== IPK1 Inositol-pentakisphosphate 2-kinase IPK1, Oryza sativa ==

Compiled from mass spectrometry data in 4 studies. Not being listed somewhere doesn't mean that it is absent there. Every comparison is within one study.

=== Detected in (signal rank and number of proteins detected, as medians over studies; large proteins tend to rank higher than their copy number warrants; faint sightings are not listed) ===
* seed  rank 820 of 6000 (1 study)
* seedling  rank 2700 of 4200 (1 study)
* leaf  rank 3500 of 6200 (3 studies, 2000 to 3900)

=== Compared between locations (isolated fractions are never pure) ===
* Oryza sativa | seed vs leaf | 7.1-fold higher (n=3)